Title: Lipid species in cultured human neuroblastoma cell lines

Neuroblastoma is a childhood tumour derived from neural crest cells of the sympathetic nervous system. Neuroblastoma cell lines were grown in several serum-supplemented media without treatment, and their lipids were extracted with isopropanol and profiled by targeted LC-MS.

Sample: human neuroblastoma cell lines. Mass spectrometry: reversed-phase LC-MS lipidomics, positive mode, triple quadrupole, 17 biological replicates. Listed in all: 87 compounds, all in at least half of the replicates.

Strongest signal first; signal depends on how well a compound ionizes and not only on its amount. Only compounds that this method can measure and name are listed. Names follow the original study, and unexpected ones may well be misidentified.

molecule	seen_in
PC 34:1	17/17
PC 32:1	17/17
PC 34:2	17/17
PC 36:2	17/17
PC 36:1	17/17
SM 40:1;O2	17/17
SM 34:1;O2	17/17
PC 32:0	17/17
PC 36:4	17/17
PC 38:5	17/17
SM with a 22:1 acyl chain	16/17
PC 38:4	17/17
PC 32:2	17/17
PC 38:6	17/17
LPC 18:0	17/17
PC 36:3	17/17
LPC 16:0	17/17
TG 52:2	17/17
LPC 20:3	16/17
SM 34:2;O2	17/17
SM with a 24:1 acyl chain	17/17
CE 18:1	17/17
TG 52:3	17/17
TG 50:1	17/17
TG 50:2	17/17
TG 54:4	17/17
CE 20:4	17/17
TG 54:3	17/17
PC 38:2	17/17
LPC 20:4	17/17
TG 52:1	16/17
LPC 18:1	17/17
TG 54:2	17/17
TG 56:5	15/17
CE 18:2	17/17
SM with a 14:0 acyl chain	17/17
CE 22:6	16/17
TG 56:6	12/17
TG 54:5	14/17
TG 50:3	17/17
TG 56:4	14/17
TG 54:6	17/17
TG 52:4	17/17
TG 48:1	17/17
TG 48:2	17/17
TG 56:8	14/17
SM with a 18:1 acyl chain	17/17
PC 34:4	14/17
SM with a 18:0 acyl chain	17/17
TG 56:7	12/17
PC 40:6	15/17
TG 52:5	16/17
CE 16:1	17/17
TG 56:3	14/17
TG 58:6	17/17
TG 58:7	13/17
LPE 22:6	17/17
TG 54:7	16/17
DG 34:1	17/17
CE 16:0	16/17
PC 34:3	9/17
TG 58:8	11/17
CE 20:5	16/17
TG 46:1	15/17
TG 48:0	15/17
DG 34:2	17/17
CE 20:3	16/17
LPC 22:6	14/17
DG 36:1	17/17
TG 50:0	13/17
LPE 18:0	15/17
TG 46:0	12/17
TG 46:2	12/17
TG 54:1	11/17
LPE 18:1	16/17
TG 48:3	12/17
LPC 16:1	16/17
LPE 20:4	16/17
CE 18:0	15/17
CE 18:3	14/17
TG 56:2	11/17
DG 36:2	14/17
SM with a 18:2 acyl chain	14/17
LPC 18:2	15/17
LPE 16:0	16/17
LPC 14:0	17/17
CE 14:0	15/17

PC 34:1 and PC 32:1 give the strongest signals, with sphingomyelins somewhat lower in the ranking. Lysophosphatidylcholines such as LPC 18:0 and LPC 20:3 are relatively prominent, and a broad range of triglycerides appears at modest levels.